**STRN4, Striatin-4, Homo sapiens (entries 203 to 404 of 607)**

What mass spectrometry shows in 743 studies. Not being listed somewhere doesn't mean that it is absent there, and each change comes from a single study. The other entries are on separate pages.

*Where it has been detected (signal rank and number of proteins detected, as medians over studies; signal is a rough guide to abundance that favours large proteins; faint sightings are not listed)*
RERF-LC-KJ cells; rank 2000 of 3300 (1 study)
HaCaT cells; rank 3300 of 8400 (3 studies, 3000 to 4600)
perirhinal cortex; rank 2500 of 4900 (1 study)
SW480 cells; rank 3000 of 6900 (7 studies, 1700 to 3800)
urothelial tumoroids; rank 2200 of 3800 (1 study)
Flp-In T-REx 293 cells; rank 3300 of 8300 (1 study)
SKOV3-IP1 cells; rank 2800 of 6300 (1 study)
HEL92.1.7 cells; rank 2700 of 5800 (1 study)
myoblasts; rank 2100 of 3400 (1 study)
PeTa cells; rank 2200 of 3700 (1 study)
HFF-1 cells (Homo sapiens with Human betaherpesvirus 5); rank 2600 of 5100 (1 study)
PSN1 cells; rank 3400 of 8900 (1 study)
LS174T cells; rank 2100 of 3500 (1 study)
Flp-In 293 cells; rank 3100 of 7700 (1 study)
OV81.2 cells; rank 3100 of 7200 (1 study)
dermal fibroblasts; rank 2700 of 5700 (6 studies, 760 to 3700)
RD cells; rank 3200 of 7700 (2 studies, 3000 to 3300)
exocrine pancreas parenchyma; rank 2800 of 5900 (1 study)
AML cells; rank 2800 of 6000 (3 studies, 2500 to 4200)
U251 cells; rank 2700 of 5400 (3 studies, 2300 to 3100)
melanoma; rank 3100 of 7400 (2 studies, 1500 to 4800)
Mast97 cells; rank 3400 of 8700 (1 study)
CD8+ T cell clones; rank 1900 of 2800 (1 study)
KGN cells; rank 2500 of 4600 (2 studies, 2300 to 2600)
Calu-3 cells; rank 3100 of 7400 (2 studies, 2900 to 3400)
JHOC-5 cells; rank 3000 of 6900 (2 studies, 2000 to 4100)
SW1463 cells; rank 3400 of 8600 (1 study)
U2OS cells; rank 3200 of 7500 (8 studies, middle half 2800 to 3400)
coronary artery endothelial cells; rank 2500 of 4700 (3 studies, 1900 to 2900)
hippocampus; rank 2400 of 4200 (3 studies, 1800 to 2500)
HMEC-1 cells; rank 2100 of 3300 (1 study)
KCNR cells; rank 3400 of 8700 (1 study)
SK-N-BE(2) cells; rank 3000 of 6800 (2 studies, 2800 to 3200)
colon cancer cells; rank 2900 of 6100 (1 study)
HFF-1 cells (Homo sapiens with Monkeypox virus); rank 2000 of 3000 (1 study)
pelvis; rank 2700 of 5400 (1 study)
MCF-7 cells; rank 3000 of 6400 (19 studies, middle half 2400 to 3500)
monocytes; rank 2300 of 3900 (1 study)
OCI-AML3 cells; rank 2700 of 5200 (2 studies, 2100 to 3200)
HT-1080 cells; rank 3000 of 6600 (4 studies, 2100 to 3600)
EBC-1 cells; rank 2600 of 5000 (2 studies, 1800 to 3400)
92-1 cells; rank 2000 of 2900 (1 study)
A549-ACE2 cells (Homo sapiens with Severe acute respiratory syndrome coronavirus 2); rank 2800 of 5700 (3 studies, 2400 to 2900)
Huh7 cells; rank 3300 of 7900 (6 studies, 1900 to 4400)
SW480 and SW620 cells; rank 2200 of 3700 (1 study)
T-ALL cells; rank 3200 of 7500 (1 study)
bone marrow mesenchymal stromal cells; rank 2900 of 5800 (1 study)
ES-2 cells; rank 2600 of 4800 (1 study)
MM6 cells; rank 2900 of 5900 (1 study)
A549-ACE2 cells; rank 2800 of 5700 (3 studies, 2400 to 3000)
LP-1 cells; rank 3400 of 8100 (1 study)
SK-N-SH cells; rank 2200 of 3300 (1 study)
peripheral blood AML blasts; rank 2800 of 5500 (1 study)
iPSC-derived cardiomyocyte differentiation culture; rank 2500 of 4400 (1 study)
bladder cancer cell lines; rank 2600 of 4900 (1 study)
lung adenocarcinoma cells; rank 3200 of 7100 (2 studies, 2300 to 4100)
internal thoracic artery endothelial cells; rank 2100 of 3000 (1 study)
MDA-MB-231 cells; rank 2800 of 5400 (24 studies, middle half 2200 to 3000)
NALM-6 cells; rank 3400 of 8100 (1 study)
bone marrow mesenchymal progenitor cells; rank 2200 of 3500 (1 study)
KM12L4a cells; rank 2900 of 5600 (1 study)
placenta barrier model; rank 3200 of 7000 (1 study)
A549 cells; rank 3100 of 6500 (23 studies, middle half 2700 to 3700)
BT-20 cells; rank 3400 of 8100 (1 study)
colorectal cancer organoids; rank 3000 of 6200 (1 study)
patient-derived glioblastoma cells; rank 2400 of 4100 (1 study)
HPAF-II cells; rank 2700 of 4900 (1 study)
hepatocyte-like cells; rank 2200 of 3300 (1 study)
prostate cancer cells; rank 3800 of 9600 (1 study)
iPSC-derived astrocytes; rank 3200 of 6900 (2 studies, 3100 to 3300)
testis; rank 2900 of 5700 (1 study)
fibroblasts (Homo sapiens with Murine respirovirus); rank 3300 of 7300 (1 study)
NCI-H929 cells; rank 3600 of 8500 (1 study)
GSC456 glioblastoma stem cells; rank 3200 of 7000 (1 study)
Kasumi-1 cells; rank 3000 of 5900 (1 study)
HaCaT cells (Homo sapiens with Human alphaherpesvirus 1); rank 3000 of 5800 (1 study)
HFF-1 cells; rank 2800 of 5400 (3 studies, 2100 to 3600)
aortic smooth muscle cells; rank 2800 of 5300 (1 study)
prostate cancer organoids; rank 3300 of 7100 (1 study)
TEX cells; rank 3200 of 6800 (1 study)
RKO cells; rank 3000 of 5900 (7 studies, 1700 to 4200)
A375 cells; rank 3100 of 6200 (10 studies, middle half 2800 to 3500)
cardiac organoids; rank 2800 of 5200 (2 studies, 2700 to 3000)
SUM159PT cells; rank 3000 of 6000 (4 studies, 2200 to 3500)
pluripotent stem cells; rank 3000 of 5600 (1 study)
skin fibroblasts; rank 2600 of 4400 (7 studies, 1400 to 3300)
UM-UC-3 cells; rank 2500 of 4100 (2 studies, 1700 to 3400)
colon organoids; rank 2900 of 5400 (2 studies, 2100 to 3700)
retinal pigment epithelium; rank 3300 of 7100 (1 study)
kidney organoids; rank 2500 of 3800 (2 studies, 2000 to 2900)
Hs 578T cells; rank 3000 of 5600 (2 studies, 2700 to 3200)
UT-7 cells; rank 3000 of 5900 (1 study)
HFFF-TERT fibroblasts (Homo sapiens with human cytomegalovirus); rank 3000 of 5800 (1 study)
HT-29 cells; rank 3400 of 7500 (5 studies, 2000 to 4400)
BT-549 cells; rank 3000 of 5900 (4 studies, 1500 to 4500)
Huh7 xenograft tumor (Homo sapiens with Mus musculus); rank 2600 of 4400 (1 study)
colon; rank 3000 of 5800 (2 studies, 2100 to 4000)
Jurkat cells; rank 3400 of 7500 (9 studies, middle half 3300 to 3800)
myoblasts (Homo sapiens with Zika virus); rank 2300 of 3300 (1 study)
cervical squamous cell carcinoma cells; rank 3200 of 6300 (1 study)
cerebral cortex; rank 2700 of 4700 (2 studies, 2400 to 3000)
HCT-15 cells; rank 3100 of 5900 (2 studies, 3000 to 3100)
HFFF-TERT fibroblasts (Homo sapiens with Vaccinia virus); rank 3400 of 6900 (2 studies, 2900 to 3800)
frontal cortex; rank 2300 of 3300 (1 study)
HepG2 cells; rank 3600 of 7800 (12 studies, middle half 3200 to 4000)
MM.1S cells; rank 3300 of 6800 (5 studies, 2700 to 3900)
MEG-01 cells; rank 3500 of 7300 (2 studies, 3300 to 3700)
NCI-H23 cells; rank 3100 of 6100 (2 studies, 2500 to 3800)
N/TERT keratinocytes; rank 2800 of 4700 (1 study)
LOUCY cells; rank 2400 of 3600 (1 study)
Caco-2 cells (Homo sapiens with Severe acute respiratory syndrome coronavirus 2); rank 2900 of 5100 (4 studies, 2300 to 3300)
KG-1a cells; rank 3100 of 6000 (1 study)
midbrain organoids; rank 2700 of 4400 (2 studies, 1200 to 4200)
HAP1 cells; rank 3400 of 7100 (10 studies, middle half 3200 to 3700)
BT40 cells; rank 2800 of 4600 (1 study)
iPSC-derived midbrain dopaminergic neurons; rank 3400 of 6800 (2 studies, 3300 to 3400)
HFFF-TERT fibroblasts; rank 3400 of 6900 (2 studies, 2900 to 3800)
NIH:OVCAR-3 cells; rank 2900 of 4900 (1 study)
K562 cells; rank 3400 of 7000 (15 studies, middle half 2900 to 4100)
hepatic stellate cells; rank 3300 of 6400 (1 study)
A431/CCKBR cells; rank 2400 of 3500 (1 study)
RC-K8 cells; rank 3600 of 7800 (1 study)
stem cell-derived islets; rank 2800 of 4700 (1 study)
T24 cells; rank 3600 of 7700 (2 studies)
kidney tubular epithelial cells; rank 3900 of 9200 (1 study)
BT-474 cells; rank 3200 of 6100 (3 studies, 3100 to 3300)
ME-1 cells; rank 3100 of 5800 (1 study)
HMC3 cells; rank 3700 of 8100 (2 studies, 3400 to 4000)
22Rv1 cells; rank 3100 of 5600 (6 studies, 2000 to 4300)
SK-N-SH cells (Homo sapiens with Severe acute respiratory syndrome coronavirus 2); rank 2800 of 4600 (1 study)
1BR3-hTERT cells; rank 3600 of 7400 (1 study)
bone marrow mesenchymal stem cells; rank 3500 of 7100 (1 study)
liver sinusoidal endothelial cells; rank 3400 of 6800 (1 study)
OV231 cells; rank 3500 of 7200 (1 study)
OCI-AML2 cells; rank 3200 of 6100 (1 study)
leukemic stem/progenitor cells; rank 3700 of 7800 (1 study)
astrocytes; rank 2900 of 4800 (2 studies, 2000 to 3700)
blood neutrophils; rank 3000 of 5000 (1 study)
DKFZ-BT40 cells; rank 3100 of 5600 (1 study)
PEO1 cells; rank 3300 of 6300 (1 study)
neural progenitor cells; rank 3600 of 7300 (3 studies, 2000 to 3900)
AC16 cells; rank 3400 of 6500 (2 studies, 3100 to 3600)
ovarian clear cell carcinoma cells; rank 3300 of 6100 (1 study)
A673 cells; rank 3200 of 5900 (2 studies, 2700 to 3800)
MV4-11 cells; rank 3500 of 7000 (4 studies, 3300 to 4200)
KG-1 cells; rank 3300 of 6000 (1 study)
dentate gyrus; rank 3000 of 4900 (1 study)
dental pulp stem cells; rank 2800 of 4400 (1 study)
T-REx-293 cells; rank 3600 of 7100 (2 studies, 3100 to 4000)
keratinocytes; rank 2700 of 4200 (3 studies, 2200 to 3400)
brain; rank 3400 of 6300 (1 study)
KM12C cells; rank 3500 of 6800 (1 study)
293T cells; rank 3700 of 7600 (1 study)
DU145 cells; rank 3400 of 6200 (2 studies, 3000 to 3700)
temporal cortex; rank 3000 of 4800 (2 studies, 2800 to 3200)
limbal epithelial stem cells; rank 2700 of 4100 (1 study)
OVCAR-3 cells; rank 4000 of 8700 (2 studies, 3800 to 4200)
AML blasts; rank 3300 of 5800 (2 studies, 2100 to 4500)
jejunal enteroids; rank 3500 of 6700 (1 study)
peripheral blood leukemia cells; rank 3200 of 5600 (3 studies, 2600 to 3500)
bile duct; rank 2900 of 4600 (1 study)
Capan-2 cells; rank 3000 of 4900 (1 study)
adrenal gland; rank 3600 of 6900 (2 studies, 2200 to 5000)
PANC-1 cells; rank 3800 of 7800 (3 studies, 3800 to 5100)
neurons; rank 3300 of 5800 (1 study)
WaGa cells (Homo sapiens with Merkel cell polyomavirus); rank 2800 of 4200 (1 study)
synovial membrane; rank 3600 of 7000 (1 study)
T cells; rank 3200 of 5400 (1 study)
H441 cells; rank 3800 of 7700 (2 studies, 3700 to 3900)
HEL cells; rank 3200 of 5500 (1 study)
mobilized peripheral blood CD34+ cells; rank 4000 of 8300 (1 study)
A549-hACE2 cells; rank 3600 of 6700 (1 study)
tumor pericytes; rank 3300 of 5600 (1 study)
MIA PaCa-2 cells; rank 3400 of 6100 (7 studies, 920 to 3700)
293T cells (Homo sapiens with Severe acute respiratory syndrome coronavirus 2); rank 3800 of 7600 (1 study)
HPNE cells; rank 3100 of 4900 (1 study)
HFFF2 cells; rank 3600 of 6700 (1 study)
A549-hACE2 cells (Homo sapiens with Severe acute respiratory syndrome coronavirus 2); rank 3600 of 6700 (1 study)
THP-1 macrophages; rank 3200 of 5500 (5 studies, 3100 to 3600)
OPM-2 cells; rank 4000 of 8100 (1 study)
tonsil; rank 3100 of 5000 (1 study)
intestinal epithelial cell monolayers; rank 3300 of 5500 (1 study)
THP-1 macrophages (Homo sapiens with Vaccinia virus); rank 3700 of 7200 (1 study)
iPSC-derived endothelial cells; rank 3600 of 6700 (1 study)
MCF10A cells; rank 3700 of 7200 (5 studies, 1400 to 4100)
MUTZ-3 cells; rank 2900 of 4200 (1 study)
skin; rank 3100 of 5000 (2 studies, 3100 to 3200)
NCI-H1975 cells; rank 3900 of 7900 (1 study)
PNT1A cells; rank 3200 of 5300 (1 study)
enteroids; rank 3500 of 6300 (1 study)
giant cell tumor of bone cells; rank 3700 of 7000 (1 study)
BE(2)-C cells; rank 3800 of 7400 (1 study)
N/TERT-1 keratinocytes; rank 3700 of 6900 (1 study)
KM12SM cells; rank 3600 of 6700 (1 study)
RS4;11 cells; rank 3400 of 5800 (1 study)
H1299 cells; rank 3900 of 7500 (2 studies, 3800 to 4000)
PC-3 cells; rank 3900 of 7500 (5 studies, 3200 to 4300)
DAOY cells; rank 3400 of 5900 (2 studies, 2700 to 4200)
AsPC-1 cells; rank 3300 of 5300 (2 studies, 2700 to 3900)
HFFF2 cells (Homo sapiens with Human betaherpesvirus 5); rank 3700 of 6800 (1 study)
2-cell embryo; rank 3500 of 6100 (1 study)
Caco-2 cells; rank 3000 of 4500 (3 studies, 2700 to 3300)